**Serine/threonine-protein phosphatase 6 regulatory subunit 2 (Ppp6r2) in Mus musculus**

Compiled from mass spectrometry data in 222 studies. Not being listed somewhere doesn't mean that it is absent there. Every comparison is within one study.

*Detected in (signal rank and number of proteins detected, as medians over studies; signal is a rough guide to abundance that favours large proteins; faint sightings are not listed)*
hippocampal slice culture: no. 640 of 1700 (1 study)
dentate gyrus: no. 1200 of 4700 (1 study)
frontal cortex: no. 1400 of 5400 (2 studies, 920 to 1900)
olfactory bulb: no. 1600 of 5200 (2 studies, 990 to 2200)
thalamus: no. 2200 of 8800 (1 study)
forearm bone: no. 2100 of 6400 (1 study)
cerebral cortex: no. 2000 of 5600 (12 studies, middle half 1700 to 2400)
pelvis: no. 2000 of 6100 (1 study)
brain: no. 2000 of 5800 (35 studies, middle half 1700 to 2400)
testis: no. 2300 of 7200 (5 studies, 1900 to 5300)
MutuDC cells: no. 2200 of 6400 (1 study)
prefrontal cortex: no. 2100 of 5600 (4 studies, 1900 to 2300)
reticulocytes: no. 1500 of 2700 (1 study)
corpus callosum: no. 2000 of 5100 (2 studies, 2000 to 2100)
nucleus accumbens: no. 2100 of 5400 (1 study)
cortical neurons (Mus musculus with West Nile virus): no. 2000 of 4800 (1 study)
primary neurons: no. 2800 of 9200 (1 study)
bone marrow-derived macrophages: no. 2300 of 6200 (2 studies, 1200 to 3500)
striatum: no. 2200 of 5700 (7 studies, 1000 to 2900)
glomeruli: no. 2900 of 9700 (1 study)
immortalized bone marrow-derived macrophages: no. 2200 of 5100 (1 study)
hippocampus: no. 2100 of 4500 (33 studies, middle half 1600 to 2300)
femur: no. 2500 of 6200 (1 study)
hypothalamus: no. 2400 of 6200 (6 studies, 1900 to 3000)
midbrain: no. 2200 of 5100 (1 study)
cerebellum: no. 2600 of 6300 (6 studies, 1100 to 3800)
cortex: no. 2500 of 5400 (2 studies, 2300 to 2700)
quadriceps muscle: no. 2300 of 4200 (2 studies, 2100 to 2400)
round spermatids: no. 2900 of 6100 (2 studies, 2800 to 3000)
embryonic stem cells: no. 3200 of 7200 (3 studies, 3100 to 5400)
microglia: no. 2800 of 5500 (2 studies, 2700 to 2800)
mini-oocytes: no. 2900 of 6000 (1 study)
gastrocnemius muscle: no. 2500 of 4300 (2 studies, 2300 to 2700)
cortical neurons: no. 2800 of 5500 (7 studies, 1900 to 3700)
ovary: no. 3500 of 7900 (1 study)
skeletal muscle: no. 3000 of 5600 (4 studies, 2400 to 3400)
hippocampal neurons: no. 3400 of 7300 (2 studies, 3200 to 3800)
hippocampal CA pyramidal cell layer: no. 2500 of 3800 (1 study)
soleus muscle: no. 2800 of 4900 (2 studies, 2600 to 3100)
spinal cord: no. 2400 of 3500 (3 studies, 1700 to 3300)
BV-2 cells: no. 3300 of 6100 (2 studies, 2800 to 3700)
calvaria: no. 2800 of 4600 (1 study)
forebrain: no. 3700 of 7600 (1 study)
iKras PDAC cells: no. 3000 of 5100 (1 study)
brown adipose tissue: no. 3100 of 5400 (2 studies, 3100 to 3200)
retina: no. 3600 of 7300 (3 studies, 1900 to 3900)
intestine: no. 3800 of 7800 (2 studies, 3700 to 3900)
CD8+ T cells: no. 3800 of 7700 (3 studies, 3700 to 5100)
embryonic cerebral cortex: no. 3200 of 5300 (1 study)
embryo head: no. 3800 of 7400 (1 study)
MIN6 cells: no. 4000 of 8300 (1 study)
cultured hippocampal neurons: no. 2900 of 4400 (1 study)
right ventricle: no. 3200 of 4900 (2 studies, 2900 to 3400)
liver: no. 3900 of 7300 (13 studies, middle half 3400 to 5100)
mast cells: no. 3800 of 6600 (1 study)
left ventricle: no. 3300 of 4900 (3 studies, 2900 to 3300)
neural retina: no. 3800 of 6200 (2 studies, 3300 to 4200)
heart: no. 3700 of 5900 (7 studies, 1200 to 4400)
lung: no. 4500 of 8500 (4 studies, 3700 to 5800)
right atrium: no. 3600 of 5500 (1 study)
left atrium: no. 3600 of 5500 (1 study)
spleen: no. 4400 of 8200 (6 studies, 3700 to 5800)
B16-F10 cells: no. 4200 of 7400 (1 study)
colon: no. 4600 of 8700 (2 studies, 4300 to 4900)
sciatic nerve: no. 4100 of 7000 (3 studies, 4000 to 4700)
kidney: no. 4200 of 7400 (3 studies, 3500 to 4300)
Ba/F3 cells: no. 3900 of 5700 (1 study)
embryonic fibroblasts: no. 4700 of 8200 (3 studies, 4400 to 6000)
IMG microglial cells: no. 4700 of 8100 (1 study)
Hepa 1-6 cells: no. 4600 of 7800 (1 study)
podocytes: no. 4600 of 7400 (1 study)
brain endothelial cells: no. 4600 of 7200 (1 study)
lung fibroblasts: no. 4600 of 7100 (1 study)
bone marrow inflammatory monocytes: no. 4500 of 6700 (1 study)
Th2 cells: no. 4700 of 7200 (2 studies, 4400 to 4900)
astrocytes: no. 4500 of 6800 (2 studies, 3900 to 5100)
pancreatic cancer cells: no. 4700 of 7100 (1 study)
subcutaneous adipose tissue: no. 5700 of 8700 (1 study)
spinal cord stem cell cultures: no. 5400 of 7700 (1 study)
thoracic aorta: no. 5500 of 7900 (1 study)
visceral adipose tissue: no. 5800 of 8700 (1 study)

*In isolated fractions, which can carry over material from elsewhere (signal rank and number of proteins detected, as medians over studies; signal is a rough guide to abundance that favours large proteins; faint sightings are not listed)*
cerebral cortex, synaptoneurosomes: no. 1100 of 8600 (1 study)
brain, extracellular vesicles: no. 1100 of 3700 (1 study)
bone marrow, cytoplasm: no. 1600 of 7300 (1 study)
hippocampus, cytosol: no. 1700 of 7800 (1 study)
gastrocnemius muscle, soluble fraction: no. 1300 of 4300 (1 study)
cerebral cortex, cytosol: no. 1800 of 8200 (1 study)

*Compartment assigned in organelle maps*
cytoplasm: liver

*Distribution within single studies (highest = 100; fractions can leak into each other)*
brain 100, liver 44, kidney 43
brain 100, liver 50, kidney 42
brain 100, skeletal muscle 44, spleen 44, large intestine 36, down to gonadal adipose tissue 19
fractions of neural stem cells: cytosol 100, whole 60, nucleus 37

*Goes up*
Myc knockout vs control — splenic follicular B cells from mice, sorted and activated in culture with anti-IgM and IL-4 for 24 h — 1.6x (n=3)
4 weeks vs 1 week of age — kidney of C57BL/6J mice — 1.6x (n=10)
Neisseria OMVs (50 µg/mL, 24 h) vs PBS — mouse macrophages in culture — 1.6x (n=3)
4F mini-oocytes (day 21) vs in vivo fully grown oocytes — oocyte-like cells (mini-oocytes) induced in culture from mouse embryonic stem cells vs fully grown oocytes collected from ovaries of mice — 2.7x (n=3)
E15.5 vs E14 — neocortex lysate of CD-1 mice — 2x (n=3)
round spermatids vs late diplotene spermatocytes — sorted male germ cells from mouse testis — 19x (n=3)

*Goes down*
activated vs naive — primary B cells from mouse lymph nodes — quantified only in Naive (n=3)
LPS and IL-4 (24 h) vs naive — CD19+ B cells sorted from lymph nodes of adult C57BL/6 mice — 2.6x (n=3)
anti-CD40 (40 h) vs naive — B cells purified from lymph nodes of adult C57BL/6 mice — 2.6x (n=3)
anti-CD40 + IL-4 (40 h) vs naive — B cells purified from lymph nodes of adult C57BL/6 mice — 2.2x (n=3)
anti-IgM + anti-CD40 + IL-4 (40 h) vs naive — B cells purified from lymph nodes of adult C57BL/6 mice — 2.1x (n=3)
anti-IgM + IL-4 (40 h) vs naive — B cells purified from lymph nodes of adult C57BL/6 mice — 2.6x (n=3)
CD3/CD28 stimulation for 48 h vs not stimulated, Foxk1 knockout — CD8+ T cells from wild-type mice — 2.4x (n=4)
heterozygous Chchd10 mutant knock-in vs wild type — heart tissue of mice — 1.4x (n=4)
LPS (12 h) vs untreated — immortalised bone marrow-derived macrophages (iBMDM) from mice, control sgRNA — 1.5x (n=4)
advanced NASH (fibrotic) vs normal — liver of mice — 2x (n=8)
liver-specific Lonp1 knockout vs wild type — liver of mice — 1.8x (n=3)
Ndufs4 knockout vs non-targeting control — allograft tumors of mouse melanoma cells grown in C57BL/6 mice — 1.3x (n=4)
24 h 2D culture of primary hepatocytes vs whole liver — primary hepatocytes isolated from liver of adult male C57BL/6NTac mice and 2D-cultured vs liver of adult male C57BL/6NTac mice — 2.5x (n=8)
Pkp2 conditional knockout vs control — right ventricle of mice — 1.4x (n=5)
zygotene vs leptotene spermatocytes — sorted male germ cells from mouse testis — 1.9x (n=3)

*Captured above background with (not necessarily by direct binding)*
Myc-BirA*-TRIM9 deltaRING pull-down vs Myc-BirA* alone — streptavidin pull-downs of biotinylated proteins from cultured mouse embryonic cortical neurons — 2.4x (n=2)
Myc-BirA*-TRIM67 deltaRING pull-down vs Myc-BirA* alone — streptavidin pull-downs of biotinylated proteins from cultured mouse embryonic cortical neurons — 2.2x (n=2)
wild-type bait pull-down vs control pull-down — affinity pull-downs from cultured mouse cells — quantified only in wild-type bait (n=3)
microcystin-LR beads vs empty beads, double knockout cells — microcystin-LR bead pull-downs from mouse embryonic fibroblasts — 3.2x (n=3)
PSD-targeted TurboID vs no TurboID — streptavidin pull-downs from somatosensory cortex of Sim1-Cre mice (layer 5 PT neurons) — quantified only in Sim1 PSD (n=2)

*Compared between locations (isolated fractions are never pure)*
isolated brain endothelial cells vs full brain tissue — Mus musculus — 19x lower (n=4)
dorsal spinal cord vs dorsal root ganglia — Mus musculus — 1.7x higher (n=6)
kidney vs brain — Mus musculus — 2.4x lower (n=2)
liver vs brain — Mus musculus — 2.2x lower (n=2)
liver vs brain — Mus musculus — 2x lower (n=2)
nucleus vs cytosol — mouse neural stem cells — 2.3x lower (n=4)

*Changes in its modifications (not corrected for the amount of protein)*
S289 phosphorylation (Q8R3Q2): human ULK1 re-expression vs vector control, both starved in HBSS — ULK1/ULK2 double knockout mouse embryonic fibroblasts — 4.8x higher (n=5)
S289 phosphorylation (Q8R3Q2): day 3 vs day 1 after plating, wild-type Erk1 — mouse NIH3T3 cell clones stably expressing human Erk1 — 3.6x lower (n=3)
S669 phosphorylation (Q8R3Q2): insulin (100 nM, 10 min) vs no insulin, in control cells — mouse 3T3-L1 adipocytes differentiated in culture — 2.7x higher (n=6)
S669 phosphorylation (Q8R3Q2): insulin (100 nM, 10 min) vs no insulin, in MPQ-treated cells — mouse 3T3-L1 adipocytes differentiated in culture — 3.8x higher (n=4)
S670 phosphorylation (Q8R3Q2): insulin stimulation vs no insulin, both untreated — 3T3-L1 adipocytes differentiated in culture from fibroblasts — 2.9x higher (n=4)
S670 phosphorylation (Q8R3Q2): ruxolitinib and EPO vs EPO alone, wild-type JAK2 — mouse Ba/F3 pro-B cells expressing JAK2 — 1.6x lower (n=4)
S670 phosphorylation (Q8R3Q2): quizartinib (24 h) vs untreated — mouse Ba/F3 cells expressing FLT3-ITD with the insertion in the juxtamembrane domain — 1.5x lower (n=4)
S670 phosphorylation (Q8R3Q2): Fgfr2 lacking exon 18 overexpression vs GFP — mouse NMuMG mammary epithelial cells stably expressing the indicated construct — 1.6x higher (n=4)
S670 phosphorylation (Q8R3Q2): low dose SKF vs vehicle — striatum of mice — 1.9x lower (n=4)
S746 and/or S760 phosphorylation (Q8R3Q2): 450 mOsm/l medium vs 350 mOsm/l control, both at 37 °C — quiescent primary lung fibroblasts from mice, grown to confluence in culture — 1.4x lower (n=2)
S760 phosphorylation (Q8R3Q2): antimycin A vs untreated, both insulin-stimulated — mouse 3T3-L1 adipocytes differentiated in culture — 4.1x lower (n=4)